# Vha100-2 (V-type proton ATPase subunit a) in Drosophila melanogaster

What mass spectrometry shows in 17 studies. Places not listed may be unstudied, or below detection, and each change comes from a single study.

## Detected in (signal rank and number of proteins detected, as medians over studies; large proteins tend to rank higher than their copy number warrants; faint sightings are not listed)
- female reproductive tract [#110 of 1700 (1 study)]
- larva [#310 of 5100 (2 studies, 210 to 400)]
- prepupa [#370 of 6900 (1 study)]
- midgut [#220 of 1400 (3 studies, 53 to 430)]
- whole body [#430 of 3100 (3 studies, 310 to 430)]
- trachea [#230 of 700 (1 study)]
- head [#660 of 5300 (3 studies, 610 to 830)]
- flight muscle [#730 of 2200 (1 study)]
- S2R+ cells [#1400 of 4200 (1 study)]
- testis [#2300 of 5700 (1 study)]

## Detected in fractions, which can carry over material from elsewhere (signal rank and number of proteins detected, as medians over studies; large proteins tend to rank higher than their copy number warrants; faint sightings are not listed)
- Kc167 cells, nucleus [#540 of 3600 (1 study)]
- L2-4 cells, membranes [#700 of 3900 (1 study)]
- S2 cells, lipid droplets [#750 of 4100 (1 study)]
- L2-4 cells, final pellet [#840 of 3300 (1 study)]
- L2-4 cells, soluble nuclear extract [#1100 of 3800 (1 study)]